== pvdN Pyoverdine biosynthesis related protein, Pseudomonas putida ==

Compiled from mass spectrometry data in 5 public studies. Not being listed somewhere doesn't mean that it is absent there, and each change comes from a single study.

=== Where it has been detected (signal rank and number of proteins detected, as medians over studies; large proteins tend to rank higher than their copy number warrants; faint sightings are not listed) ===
  cultured cells: rank 1500 of 2600 (3 studies, 190 to 1800)

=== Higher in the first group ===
  CRISPRi PP_0368+PP_0812+PP_4189 vs control strain — Pseudomonas putida KT2440 CRISPRi strains engineered for isoprenol production — quantified only in 0368+0812+4189 (n=3)
  CRISPRi PP_0812+PP_0813+PP_1317 vs control strain — Pseudomonas putida KT2440 CRISPRi strains engineered for isoprenol production — quantified only in 0812+0813+1317 (n=3)
  acetate vs glucose as sole carbon source — rhamnolipid-producing Pseudomonas putida JAG1 (KT2440 derivative) cells grown in M9 mineral medium — 2.6-fold (n=5)

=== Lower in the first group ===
  0.5 uM PQQ vs DMSO, start-phase culture — Pseudomonas putida KT2440 cells — 1.6-fold (n=4)
  50 uM PQQ vs DMSO, start-phase culture — Pseudomonas putida KT2440 cells — 2.1-fold (n=4)